Yersinia pestis uspE (Universal stress protein E)

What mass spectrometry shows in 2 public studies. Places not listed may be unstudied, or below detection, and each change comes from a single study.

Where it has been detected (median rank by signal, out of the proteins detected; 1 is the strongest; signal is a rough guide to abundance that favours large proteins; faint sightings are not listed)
- cultured cells [#530 of 1600 (1 study)]
- flea proventriculus (Yersinia pestis with Xenopsylla cheopis) [#800 of 1300 (1 study)]

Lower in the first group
- hdfR deletion vs wild type, grown at 21 °C — Yersinia pestis KIM10+ grown in LB broth at 21 °C to mid-exponential phase — 1.7× (n=5)
- hdfR deletion vs wild type, grown at 37 °C — Yersinia pestis KIM10+ grown in LB broth at 37 °C to mid-exponential phase — 2× (n=5)